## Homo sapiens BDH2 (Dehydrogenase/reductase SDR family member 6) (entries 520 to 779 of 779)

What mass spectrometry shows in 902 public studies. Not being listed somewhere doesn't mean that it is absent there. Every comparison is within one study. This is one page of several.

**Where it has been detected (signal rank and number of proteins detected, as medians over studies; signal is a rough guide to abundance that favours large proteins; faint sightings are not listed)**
- OV81.2 cells  #4200 of 7200 (1 study)
- BE(2)-C cells  #4300 of 7400 (1 study)
- BT-549 cells  #4300 of 7200 (2 studies, 3800 to 4700)
- COR-L24 cells  #4700 of 8500 (1 study)
- LM2 cells  #4400 of 7400 (1 study)
- H441 cells  #4500 of 7700 (2 studies, 3800 to 5200)
- A375 cells  #4600 of 8000 (5 studies, 2700 to 5000)
- A431 cells  #4600 of 7900 (1 study)
- KG-1a cells  #4000 of 6000 (1 study)
- cervical squamous cell carcinoma cells  #4100 of 6300 (1 study)
- BLM cells  #4600 of 7700 (1 study)
- HFFF-TERT fibroblasts (Homo sapiens with human cytomegalovirus)  #4000 of 5800 (1 study)
- peripheral blood leukemia cells  #4000 of 5800 (1 study)
- PC-3 cells  #4600 of 7600 (3 studies, 2400 to 5000)
- HT-1080 cells  #4500 of 6900 (2 studies, 2800 to 6200)
- HFFF2 cells (Homo sapiens with Human betaherpesvirus 5)  #4500 of 6800 (1 study)
- T-REx-293 cells  #5200 of 8900 (1 study)
- JJN-3 cells  #5100 of 8400 (1 study)
- Hep3B2.1-7 cells  #4500 of 6600 (1 study)
- SW480 cells  #4700 of 6900 (3 studies, 4100 to 4700)
- NCI-H1975 cells  #5000 of 7900 (1 study)
- Calu-3 cells (Homo sapiens with Severe acute respiratory syndrome coronavirus 2)  #4900 of 7500 (2 studies, 4800 to 5000)
- fibroblasts (Homo sapiens with Human betaherpesvirus 5)  #4800 of 6900 (1 study)
- GSC456 glioblastoma stem cells  #4800 of 7000 (1 study)
- U-87 MG cells  #5100 of 7900 (2 studies)
- urothelial cells  #5100 of 7500 (1 study)
- OV231 cells  #5000 of 7200 (1 study)
- SNU-C5 cells  #5300 of 8000 (1 study)
- SNU-C5 cells (Homo sapiens with Escherichia coli)  #5700 of 9100 (1 study)
- HCT116 cells  #5600 of 8800 (4 studies, 3100 to 7200)
- NCI-H2030 cells  #5400 of 7900 (1 study)
- MIA PaCa-2 cells  #6000 of 8600 (1 study)
- D283 Med cells  #6400 of 9600 (1 study)

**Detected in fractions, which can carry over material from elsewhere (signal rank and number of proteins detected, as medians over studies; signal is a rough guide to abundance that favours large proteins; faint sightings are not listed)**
- amniotic fluid, extracellular vesicles  #460 of 4100 (2 studies, 400 to 510)
- retina, lysis buffer extract  #490 of 4400 (1 study)
- urine, extracellular vesicles  #360 of 2200 (4 studies, 320 to 460)
- angular gyrus, sarkosyl-insoluble fraction  #680 of 7500 (1 study)
- glomerulus, cellular fraction  #450 of 2300 (1 study)
- breast adipose tissue, extracellular vesicles  #490 of 2300 (1 study)
- lung, soluble fraction  #550 of 2300 (1 study)
- kidney tubulointerstitium, cellular fraction  #590 of 2000 (1 study)
- engineered vascular tissue, ECM-enriched extract (guanidine)  #1200 of 7800 (1 study)
- retina, RIPA buffer extract  #940 of 4600 (1 study)
- kidney organoids, extracellular matrix  #850 of 3500 (1 study)
- Jurkat cells, extracellular vesicles  #880 of 3600 (1 study)
- white matter, extracellular vesicles  #880 of 3500 (1 study)
- KE-37 cells, centrosomes  #840 of 3000 (1 study)
- engineered vascular tissue, soluble extract  #1400 of 8100 (1 study)
- kidney organoids, cellular fraction  #1000 of 4100 (1 study)
- vascular smooth muscle cells, extracellular vesicles  #1100 of 3900 (1 study)
- foreskin fibroblasts, cytoplasm  #1400 of 5900 (1 study)
- HEK293F cells, cytoplasm  #1400 of 5700 (1 study)
- hippocampus, lysis buffer extract  #1300 of 4300 (1 study)
- spinal cord, synaptoneurosomes  #1600 of 5500 (1 study)
- IMR-90 cells, soluble fraction  #1800 of 7100 (1 study)

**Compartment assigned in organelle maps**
- cytosol  U2OS cells, HEK293 cells, SGBS preadipocytes, THP-1 cells, iPSC-CMs

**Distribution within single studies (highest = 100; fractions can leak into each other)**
- soft tissue cancer cell lines 100, kidney cancer cell lines 74, autonomic ganglia cancer cell lines 71, bone cancer cell lines 66, down to upper aerodigestive tract cancer cell lines 27
- HCC1569 cells 100, HCC70 cells 51, LCC2 cells 38, HCC1187 cells 30, down to MCF7 cells 15
- CAL-51 cells 100, T47D cells 79, MDA-MB-157 cells 66, HCC38 cells 51, down to MCF7 cells 24
- hepatocytes 100, hepatic stellate cells 23, liver sinusoidal endothelial cells 13
- induced pluripotent stem cells 100, RKO cells 24, HT-29 cells 8
- SK-MEL-3 cells 100, G-361 cells 72, SK-MEL-1 cells 46, SH-4 cells 43, down to RPMI-7951 cells 33
- BE-13 cells 100, COG-LL-394h cells 97, PEER cells 96, COG-LL-317 cells 95, down to CCRF-SB cells 36
- TT cells 100, SU.86.86 cells 57, KYSE-270 cells 55, COR-L24 cells 27
- SK-N-AS cells 100, Jurkat cells 89, HEK293T cells 49, CAL-33 cells 10
- stromal vascular fraction 100, white adipose tissue 53, adipocytes 36
- SNU-182 cells 100, Hep3B cells 71, PH5CH hepatocytes 34, HepG2 cells 32, down to HLE cells 3
- Jurkat cells 100, SK-MEL-2 cells 79, SK-MEL-147 cells 51, LPS141 cells 34, down to MCF7 cells 8
- HPAC cells 100, MIA PaCa-2 cells 28, AsPC-1 cells 26, PANC-1 cells 11
- SNU-182 cells 100, Hep3B cells 71, PH5CH-LTm cells 52, PH5CH cells 34, down to HLE cells 3
- pancreatic stellate cells 100
- IGROV1 cells 100, KURAMOCHI cells 97, SK-OV-3 cells 49, NIH:OVCAR-3 cells 41, down to ES-2 cells 24
- fractions of neural stem cells: cytosol 100, whole 87, nucleus 18
- NOMO-1 cells 100, MOLM-16 cells 56, K562 cells 42
- terminal ileum 100, proximal colon 41, distal colon 25

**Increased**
- PeS-9 (4 µM, 48 h) vs DMSO vehicle — human 22Rv1 prostate cancer cells — quantified only in PeS-9 48 h (n=3)
- Entamoeba histolytica infection vs uninfected — 3D intestinal tissue model of human colon — quantified only in infected (n=3)
- gefitinib (48 h) vs untreated, both with control siRNA — human A431 epidermoid carcinoma cells — 1.5× (n=3)
- gefitinib (48 h) vs untreated, both with BCL6 siRNA — human A431 epidermoid carcinoma cells — 1.5× (n=3)
- dexamethasone (1 µM, 48 h) vs untreated — human A549 lung adenocarcinoma cells — 2.2× (n=4)
- doxycycline-induced EWSR1-FLI1 knockdown vs untreated — human A673 Ewing sarcoma cells with doxycycline-inducible EWSR1-FLI1 shRNA — 1.6× (n=3)
- day 120 vs day 0 of differentiation — human cerebral organoids derived from stem cells — 1.4× (n=4)
- doxycycline-induced EWSR1-FLI1 knockdown vs untreated — human CHLA-10 Ewing sarcoma cells with doxycycline-inducible EWSR1-FLI1 shRNA — 1.7× (n=3)
- Torin vs DMSO — cultured human cells (FamC set) — 1.4× (n=4)
- Torin vs DMSO — cultured human cells (FamB set) — 1.3× (n=4)
- conversion into adipocyte-like cells vs non-converted fibroblasts — normal human dermal fibroblasts cultured in vitro — 2.1× (n=6)
- 14 days of differentiation (PBS) vs undifferentiated — human neural stem cells differentiated in culture for 14 days vs human neural stem cells in culture — 1.9× (n=3)
- 30 days of differentiation vs undifferentiated stem cells — human neocortex-derived neuroepithelial stem cell cultures — 4.6× (n=3)
- 60 days of differentiation vs undifferentiated stem cells — human neocortex-derived neuroepithelial stem cell cultures — 5.3× (n=3)
- 90 days of differentiation vs undifferentiated stem cells — human neocortex-derived neuroepithelial stem cell cultures — 5.5× (n=3)
- 120 days of differentiation vs undifferentiated stem cells — human neocortex-derived neuroepithelial stem cell cultures — 5.4× (n=2)
- embryoid body differentiation vs undifferentiated stem cells — embryoid bodies differentiated from human H9 embryonic stem cells vs human H9 embryonic stem cells — 1.4× (n=3)
- embryoid body differentiation vs undifferentiated stem cells — embryoid bodies differentiated from human HS980 embryonic stem cells vs human HS980 embryonic stem cells — 1.3× (n=3)
- Barrett's esophagus vs normal esophagus — esophageal biopsies from humans — 3.5× (n=5)
- doxycycline-induced EWSR1-FLI1 knockdown vs untreated — human EW-1 Ewing sarcoma cells with doxycycline-inducible EWSR1-FLI1 shRNA — 1.6× (n=3)
- neoplastic parenchyma vs histologically healthy acinar parenchyma — microdissected parenchymal regions of pancreas from pancreatic ductal adenocarcinoma patients — 1.6× (n=9)
- cerebral amyloid angiopathy vs non-demented controls (Braak 0-3) — frontal cortex tissue homogenates from human donors — 1.8× (n=5)
- 5 µM FRB44 vs untreated — patient-derived GNS166 glioma stem cells cultured as adherent neural stem cell cultures — 1.8× (n=4)
- 5 µM FRB56 vs untreated — patient-derived GNS166 glioma stem cells cultured as adherent neural stem cell cultures — 1.9× (n=4)
- gefitinib-resistant HCC827/GR vs parental HCC827 — human HCC827 lung adenocarcinoma cells — 5.8× (n=3)
- CSC-enriched spheroids in serum-free 3D culture vs adherent parental cells in serum-containing medium — human HCT116 colorectal cancer cells — 6.7× (n=3)
- MRPS31 knockout vs wild type — human HEK293 cells — 1.8× (n=4)
- COX6B1 knockout vs wild type — human HEK293 cells — 1.7× (n=3)
- ATP5F1B knockout vs wild type — human HEK293 cells — 1.6× (n=3)
- MG132 vs DMSO in cysteine-free medium — human HEK293T cells — 1.8× (n=4)
- HNF4A DNA-binding domain deletion vs wild type, at day 9 — hepatic progenitor cells (day 9 of differentiation) derived from human embryonic stem cells — 1.6× (n=4)
- Zika virus infection vs mock, in empty-vector control cells — human Huh7.5 hepatoma cells transduced with lentivirus — 2.1× (n=4)
- dengue virus 2 infection vs mock, in empty-vector control cells — human Huh7.5 hepatoma cells transduced with lentivirus — 1.9× (n=5)
- Inflachromene (5 days) vs untreated — proliferative early-passage human IMR90 lung fibroblasts — 2× (n=3)
- serum starvation (0.01% FBS, 1 day) vs complete medium — proliferative early-passage human IMR90 lung fibroblasts — 1.5× (n=3)
- day 8 vs day 0 of neuronal differentiation — H9 human embryonic stem cells differentiating into induced neurons by NGN2 induction — 1.6× (n=2)
- day 10 vs day 0 of neuronal differentiation — H9 human embryonic stem cells differentiating into induced neurons by NGN2 induction — 1.4× (n=2)
- day 12 vs day 0 of neuronal differentiation — H9 human embryonic stem cells differentiating into induced neurons by NGN2 induction — 1.6× (n=2)
- day 60 vs day 5 of maturation, wild type — human iPSC-derived cardiomyocytes — 4.1× (n=3)
- day 60 vs day 5 of maturation, cTnC D65A mutant — human iPSC-derived cardiomyocytes — 9.5× (n=3)
- apical-out suspension culture vs Matrigel culture, both in differentiation medium for 6 days — human jejunal enteroids derived from adult stem cells — 2.4× (n=4)
- differentiation day 1 (24 h) vs proliferating myoblasts (day -1) — immortalized human KM155C25 skeletal muscle satellite cells — 1.3× (n=3)
- differentiation day 2 (48 h) vs proliferating myoblasts (day -1) — immortalized human KM155C25 skeletal muscle satellite cells — 1.4× (n=3)
- differentiation day 3 (72 h) vs proliferating myoblasts (day -1) — immortalized human KM155C25 skeletal muscle satellite cells — 1.4× (n=3)
- day 15 of differentiation vs day 0, wild type — human LUHMES cells differentiated towards neurons in culture — 2× (n=3)
- TGF-β1 (10 days) vs untreated — human MCF10A cells — 1.6× (n=2)
- palbociclib (7 days) vs DMSO, in serum-containing medium — human MDA-MB-231 breast cancer cells — 1.6× (n=2)
- palbociclib (7 days) vs DMSO, serum-free medium for the last 24 h — human MDA-MB-231 breast cancer cells — 1.3× (n=3)
- doxycycline-induced EWSR1-FLI1 knockdown vs untreated — human MHH-ES-1 Ewing sarcoma cells with doxycycline-inducible EWSR1-FLI1 shRNA — 2.3× (n=3)
- PMA vs untreated — human MO3.13 oligodendroglial cell line — 2× (n=3)
- CAF-induced MDSC vs immature dendritic cells — monocyte-derived myeloid cells from healthy human blood donors — 3× (n=3)
- differentiation medium vs proliferation medium — immortalized human skeletal muscle cells (7304.1 line) in differentiation medium vs immortalized human skeletal muscle cells (7304.1 line) in proliferation medium — 1.5× (n=3)
- 3D neurosphere culture vs 2D monolayer culture — iPSC-derived neural stem cells from human donors — 1.7× (n=5)
- day 21 neural stem cells vs day 0 iPSCs — 3D neural stem cell spheroids derived from human SBAD2 iPSCs by neural induction vs human SBAD2 induced pluripotent stem cells — 1.9× (n=5)
- MEK inhibitor (72 h) vs DMSO — human high-grade serous ovarian cancer cells — 2× (n=3)
- sotorasib (3 days) vs DMSO — human pancreatic ductal adenocarcinoma cells — 2.1× (n=3)
- sotorasib (5 days) vs DMSO — human pancreatic ductal adenocarcinoma cells — 1.6× (n=3)
- STAU1 knockdown vs control — human RD embryonal rhabdomyosarcoma cells — 1.6× (n=3)
- day 8 vs day 0 of neuronal induction, 2D culture — human ReNcell neural stem cells differentiated into neurons — 2.3× (n=2)
- day 18 vs day 0 of neuronal induction, 2D culture — human ReNcell neural stem cells differentiated into neurons — 2.7× (n=2)
- day 3 vs day 0 of neuronal induction, 3D culture — human ReNcell neural stem cells differentiated into neurons — 1.5× (n=2)
- day 8 vs day 0 of neuronal induction, 3D culture — human ReNcell neural stem cells differentiated into neurons — 1.7× (n=2)
- day 18 vs day 0 of neuronal induction, 3D culture — human ReNcell neural stem cells differentiated into neurons — 1.8× (n=2)
- differentiation for 10 days vs undifferentiated, wild type — human SH-SY5Y neuroblastoma cells — 2× (n=3)
- 8 days vs 0 min of differentiation — human pluripotent stem cells differentiating into cerebral organoids — 1.6× (n=4)
- Sjögren's syndrome dry eye vs healthy subjects — tear fluid collected on Schirmer strips from human adults — 1.8× (n=6)
- semantic dementia vs non-demented controls — laser-microdissected grey matter of temporal cortex from human post-mortem brain — 2.9× (n=22)
- early-onset Alzheimer's disease vs age-matched cognitively unimpaired younger controls — post-mortem middle temporal lobe grey matter from human donors — 4× (n=11)
- late-onset Alzheimer's disease vs age-matched cognitively unimpaired older controls — post-mortem middle temporal lobe grey matter from human donors — 2.1× (n=31)
- DON vs untreated — human U1 promonocytic cells latently infected with HIV-1 — 1.5× (n=3)
- DON plus prostratin vs untreated — human U1 promonocytic cells latently infected with HIV-1 — 1.7× (n=3)
- temozolomide for 3 days vs untreated — human U251 glioblastoma cells under continuous temozolomide treatment — 1.8× (n=5)
- temozolomide for 6 days vs untreated — human U251 glioblastoma cells under continuous temozolomide treatment — 1.8× (n=5)
- DON vs untreated — human U937 promonocytic cells — 1.4× (n=3)
- DON plus prostratin vs untreated — human U937 promonocytic cells — 1.5× (n=3)

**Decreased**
- PRDX6 knockdown vs control siRNA — human A549 lung carcinoma cells — quantified only in Control (n=3)
- adrenocortical tumour vs normal adrenal tissue — adrenal gland tissue from children — 1.7× (n=32)
- TGS1 knockdown vs control shRNA — human acute myeloid leukaemia cells — 1.7× (n=3)
- term vs second trimester gestation — extracellular vesicles isolated from human amniotic fluid — 3.1× (n=6)
- EBV infection (2 days) vs uninfected — primary B cells isolated from human peripheral blood and cultured — 1.6× (n=3)
- ERRα shRNA knockdown vs control shRNA — human Caki-1 clear cell renal carcinoma cells — 1.6× (n=3)
- ancestral SARS-CoV-2 (7 days) vs UV-inactivated ancestral virus — human Calu-3 lung adenocarcinoma cells — 1.5× (n=3)
- ancestral SARS-CoV-2 (7 days) vs not infected — human Calu-3 lung adenocarcinoma cells — 1.4× (n=3)
- alpha variant SARS-CoV-2 (7 days) vs not infected — human Calu-3 lung adenocarcinoma cells — 1.6× (n=3)
- IMT1 (24 h) vs untreated — cultured human cancer cells — 2× (n=5)
- high-grade (degraded) vs low-grade (intact) cartilage from the same patients — chondrocytes freshly isolated from knee cartilage of people with osteoarthritis — 1.3× (n=68)
- colon tumour vs non-tumour mucosa — extracellular vesicles isolated from the interstitium of human colon tissue — 1.9× (n=10)
- primary colorectal cancer tumour vs normal colon tissue — formalin-fixed paraffin-embedded tissue from colorectal cancer patients — 1.6× (n=16)
- colorectal cancer tumor vs adjacent normal tissue — colon tissue from colorectal cancer patients — 2.2× (n=45)
- colorectal cancer vs adenoma — colorectal carcinoma tissue vs colorectal adenoma tissue — 1.6× (n=30)
- colorectal adenocarcinoma vs matched benign colonic mucosa — colorectal adenocarcinoma tissue of colorectal cancer patients vs colonic mucosa of colorectal cancer patients — 1.6× (n=15)
- cortical organoids (BrainPhys medium) vs undifferentiated iPSCs — 10-week cortical organoids differentiated from human induced pluripotent stem cells vs human induced pluripotent stem cells (UCLiOO017-A-1 line) — 2.6× (n=3)
- toxic epidermal necrolysis vs healthy skin — pan-cytokeratin-positive keratinocytes laser-microdissected from FFPE skin biopsies of people — 2.2× (n=5)
- polychromatophilic stage vs late basophilic stage — FACS-sorted erythroid cells from in vitro differentiation of human CD34+ hematopoietic stem and progenitor cells — 2.1× (n=4)
- invasive carcinoma vs FOXJ1-negative epithelium — laser-microdissected epithelial cells from human fallopian tube lesions and high-grade serous carcinoma — 2.2× (n=6)
- BRG1 knockout after 8 months vs early time point — human HCT116 colorectal cancer cells — 2.5× (n=2)
- cPDS vs untreated — human HEK293T cells — 1.5× (n=5)
- serum-free substitute vs fetal bovine serum at seeding, 1 week culture — 3D spheroids of primary human hepatocytes — 2× (n=4)
- narciclasine (24 h) vs DMSO — human HMC3 microglial cells — 2.5× (n=3)
- ulcer edge vs paired non-involved tissue — ileal biopsies from patients with Crohn's disease — 1.5× (n=8)
- Ngn2-induced neurons (18 days) vs hiPSCs — human hiPSC-derived Ngn2-induced neurons vs human hiPSCs — 1.5× (n=2)
- 9 days of differentiation vs undifferentiated iPSCs — human iPSC-derived NGN2-induced glial-free excitatory neurons (igNeurons) differentiated from iPSCs — 2.4× (n=3)
- day 40 neurons vs undifferentiated iPSCs — human iPSC-derived NGN2-induced glial-free excitatory neurons (igNeurons) differentiated from iPSCs — quantified only in iPSC day 0 (n=3)
- aneurysm tissue without thrombus vs control aorta — infrarenal abdominal aorta tissue from human adults — 2.3× (n=5)
- lesional vs non-lesional skin of psoriasis patients — laser-microdissected inner epidermis (excluding stratum corneum) of human skin biopsies — 1.7× (n=8)
- lesional psoriasis skin vs healthy control skin — laser-microdissected inner epidermis (excluding stratum corneum) of human skin biopsies — 1.9× (n=8)
- Crohn's disease vs healthy control — intestinal biopsies (ileum or colon) from newly diagnosed, treatment-naive patients and healthy controls — 1.7× (n=67)
- passage 0 vs day 17 of differentiation — human induced pluripotent stem cells differentiated into keratinocytes in culture — 1.7× (n=5)
- day 14 of neuronal differentiation vs undifferentiated iPSCs — human KOLF2.1J iPSCs differentiated into neurons in culture — 2.1× (n=5)
- day 21 of neuronal differentiation vs undifferentiated iPSCs — human KOLF2.1J iPSCs differentiated into neurons in culture — 2.3× (n=5)
- day 28 of neuronal differentiation vs undifferentiated iPSCs — human KOLF2.1J iPSCs differentiated into neurons in culture — 2.1× (n=5)
- day 4 of differentiation vs day 0 iPSCs — human Ff-I01 iPSCs differentiated into hepatocyte-like cells in 2D culture — 2.4× (n=2)
- day 7 of differentiation vs day 0 iPSCs — human Ff-I01 iPSCs differentiated into hepatocyte-like cells in 2D culture — 3.7× (n=3)
- day 9 of differentiation vs day 0 iPSCs — human Ff-I01 iPSCs differentiated into hepatocyte-like cells in 2D culture — 2.3× (n=3)
- day 11 of differentiation vs day 0 iPSCs — human Ff-I01 iPSCs differentiated into hepatocyte-like cells in 2D culture — 2.5× (n=3); this study has 2 more such comparisons
- chronic BRAF-inhibitor resistant vs parental, both DMSO-treated — human K029A melanoma cells — 1.8× (n=3)
- hepatocellular carcinoma tumor vs adjacent non-tumor tissue — liver tissue from patients with hepatocellular carcinoma — 6.2× (n=124)
- hepatocellular carcinoma tumor vs matched adjacent non-tumor tissue — liver tissue of hepatocellular carcinoma patients — 6.2× (n=8)
- lymphocyte-rich hepatocellular carcinoma vs adjacent normal tissue — formalin-fixed paraffin-embedded liver tissue from patients with hepatocellular carcinoma — 2.6× (n=13)
- hepatocellular carcinoma tumor vs adjacent non-tumorous liver — immune cell-depleted cell pellets (tumor, hepatocyte and stromal cells) from liver tissue of patients with hepatocellular carcinoma — 4.3× (n=29)
- severe alcohol-related hepatitis vs healthy liver — RIPA-soluble protein fraction of human liver tissue — 1.8× (n=11)
- severe alcohol-related hepatitis vs alcohol-related cirrhosis — RIPA-soluble protein fraction of human liver tissue — 1.6× (n=12)
- LNCaP prostate cancer cells vs benign RWPE-1 cells, both in MEM — human LNCaP prostate cancer cells vs human RWPE-1 benign prostate epithelial cells — 1.6× (n=3)
- 10 nM R1881 vs ethanol vehicle — human LNCaP cells grown in charcoal-stripped serum medium — 2× (n=3)
- lung tumor vs normal tumor-adjacent tissue — lung tissue of non-small cell lung cancer patients — 1.7× (n=25)
- large cell neuroendocrine carcinoma vs adenocarcinoma — early-stage non-small cell lung cancer tumours — 1.4× (n=10)
- tamoxifen-resistant (TAMR) vs parental, both serum-starved and unstimulated — human MCF7 breast cancer cells — 2.5× (n=3)
- TR-57 (150 nM, 48 h) vs DMSO vehicle — human MDA-MB-231 triple-negative breast cancer cells — 2.3× (n=11)
- 100 nM crenolanib vs DMSO control — extracellular vesicles secreted by human MOLM-14 acute myeloid leukemia cells — 1.5× (n=3)
- 10 nM crenolanib plus 50 nM HPI-1 vs DMSO control — extracellular vesicles secreted by human MOLM-14 acute myeloid leukemia cells — 1.5× (n=3)
- day 59 duct-like organoids vs day 13 pancreatic progenitors — pancreatic cells differentiated in vitro from human embryonic stem cell line HUES8 — 1.7× (n=3)
- PC3 prostate cancer cells vs benign RWPE-1 cells, both in MEM — human PC3 prostate cancer cells vs human RWPE-1 benign prostate epithelial cells — 1.5× (n=3)
- signet ring carcinoma cells vs non-cancerous epithelial cells — laser-microdissected cells from formalin-fixed prostate tissue of a patient with signet ring cell carcinoma — 4× (n=3)
- 48 h after enzymatic dissociation vs undissociated monolayer — human induced pluripotent stem cell-derived retinal pigment epithelium monolayers — 1.6× (n=3)
- enlarged cells vs contact-inhibited cells, both in palbociclib for 6 days — human RPE1 cells arrested in G1 with palbociclib — 1.3× (n=3)
- rosiglitazone vs DMSO (8 days) — in vitro differentiated human SGBS adipocytes — 1.7× (n=3)
- 10 µM TBBPA vs DMSO (8 days) — in vitro differentiated human SGBS adipocytes — 1.5× (n=4)
- differentiated vs undifferentiated, wild type — human SH-SY5Y neuroblastoma cells — 2.1× (n=3)
- retinoic acid in 10% FBS for 6 days vs undifferentiated — human SH-SY5Y neuroblastoma cells — 1.5× (n=3)
- 2 days after wounding vs 1 day after wounding — full-thickness skin biopsies from leg wounds of healthy older adults — 1.4× (n=14)
- 7 days after wounding vs 1 day after wounding — full-thickness skin biopsies from leg wounds of healthy older adults — 1.7× (n=14)
- MZ1-resistant vs parental — human SUM159 breast cancer cells — 2.5× (n=4)
- TNF plus cycloheximide (24 h) vs before treatment — culture supernatant of human THP-1 cells — 2× (n=4)
- CPSF6 knockdown vs non-silencing control, both at 32 °C — human U-2 OS osteosarcoma cells — 2× (n=4)
- CPSF6 knockdown vs non-silencing control, both at 39 °C — human U-2 OS osteosarcoma cells — 1.7× (n=4)
- TBXT-inhibiting DARPin D4 vs control DARPin E3_5, both with non-targeting sgRNA — human UM-Chor1 chordoma cells expressing Cas9 — 2.1× (n=3)
- TBXT-inhibiting DARPin D4 vs control DARPin E3_5, both with IGFBP3 knockout — human UM-Chor1 chordoma cells expressing Cas9 — 2× (n=3)
- recipients 4 weeks after transplantation vs donors before transplantation — urine of people in living kidney transplantation — 1.5× (n=23)
- etoposide-resistant WERI-ETOR vs parental WERI-RB1 — human WERI-RB1 retinoblastoma cells — 3.6× (n=5)

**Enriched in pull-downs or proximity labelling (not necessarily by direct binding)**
- FLAG-AK2 pull-down vs empty vector pull-down, both SDA crosslinked in cells — anti-FLAG pull-downs from human 293 cells transfected with FLAG-AK2 vs anti-FLAG pull-downs from human 293 cells transfected with empty vector — 3.1× (n=3)
- APEX2-ULK1 vs APEX2 alone, both with non-targeting siRNA — APEX2 proximity-labelling streptavidin pull-downs from human HEK293 Flp-In T-REx cells — quantified only in APEX2-ULK1, control siRNA (n=3)
- GFP-TRIB2 pull-down vs GFP alone — anti-GFP pull-downs from human HEK293T cells transiently expressing GFP-fusion proteins — quantified only in TRIB2 (n=3)
- TLR7 probe vs IgG control — streptavidin pull-downs of cell-surface proximity-labelled human MEL562 melanoma cells — 18× (n=3)
- anti-KMT9α pull-down vs rabbit IgG — anti-rabbit IgG and antibody pull-downs from human PC-3M prostate cancer cells — quantified only in KMT9α IP (n=3)

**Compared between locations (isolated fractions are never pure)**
- embryonal carcinoma cells vs foreskin fibroblasts — Homo sapiens — 2.1× lower (n=3)
- primary adipocytes vs stromal vascular fraction — Homo sapiens — 2.7× lower (n=7)
- nucleus vs cytosol, resting cells — Homo sapiens CD4+ T cells — 3.3× lower (n=3)
- membrane/organelle fraction vs cytosol, resting cells — Homo sapiens CD4+ T cells — 2.8× lower (n=3)
- cortical plate vs ventricular zone — microdissected layers of human developing neocortex — 10× lower (n=4, technical repeats)
- fibroblastic foci vs IPF alveoli — laser-capture microdissected formalin-fixed lung tissue from humans — 2.4× higher (n=12)
- fibroblasts vs iPSCs — Homo sapiens — 1.3× lower (n=3)
- nuclear fraction vs cytoplasmic fraction — Homo sapiens HEK293F cells — 7× lower (n=4)
- microsomes vs cell lysate — human HEK293T cells expressing cleavable epitope-tagged REEP5 — 1.5× lower (n=3)
- microsomes vs cell lysate — human HEK293T cells expressing cleavable epitope-tagged SEC61b — 1.4× lower (n=3)
- hepatic stellate cells vs hepatocytes — Homo sapiens — 4.3× lower (n=3)
- HLE cells vs PH5CH hepatocytes — Homo sapiens — 13× lower (n=3)
- HT-29 cells vs iPSCs — Homo sapiens — 12× lower (n=3)
- hiPS cells vs HEK293 cells, both carrying inducible KRAB-dCas9 — Homo sapiens — 3.2× higher (n=3)
- KURAMOCHI vs OVSAHO cells — Homo sapiens — 3× higher (n=6)
- KURAMOCHI vs NIHOVCAR3 cells — Homo sapiens — 2.4× higher (n=6)
- KURAMOCHI vs CAOV3 cells — Homo sapiens — 2.7× higher (n=6)
- liver sinusoidal endothelial cells vs hepatocytes — Homo sapiens — 7.7× lower (n=3)
- nucleus vs whole cell input — human neural stem cells — 4.1× lower (n=4)
- nucleus vs cytosol — human neural stem cells — 5.3× lower (n=4)
- hSYN1::dTomato+ neurons vs SOX2::EGFP+ progenitors at day 40 — Homo sapiens — 1.5× lower (n=3)
- hSYN1::dTomato+ neurons vs SOX2::EGFP+ progenitors at day 60 — Homo sapiens — 1.9× lower (n=3)
- hSYN1::dTomato+ neurons vs SOX2::EGFP+ progenitors at day 90 — Homo sapiens — 2× lower (n=3)
- hSYN1::dTomato+ neurons vs SOX2::EGFP+ progenitors at day 120 — Homo sapiens — 1.7× lower (n=3)
- islets vs exocrine tissue, non-pregnant — Homo sapiens — 2.4× lower (n=6)
- RKO cells vs iPSCs — Homo sapiens — 4.2× lower (n=3)
- fibroblast-like synoviocytes vs mesenchymal stromal cells — Homo sapiens — 3.2× higher (n=5)
- whole adipose tissue vs stromal vascular fraction — Homo sapiens — 1.6× lower (n=7)
- white matter vs cortex in control brain — laser-microdissected formalin-fixed post-mortem human brain tissue — 2.5× higher (n=3)

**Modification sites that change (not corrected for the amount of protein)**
- K151 acetylation (Q9BUT1): HDAC3 knockout with catalytically inactive HDAC3 vs wild type — human HAP1 cells — 1.6× lower (n=3)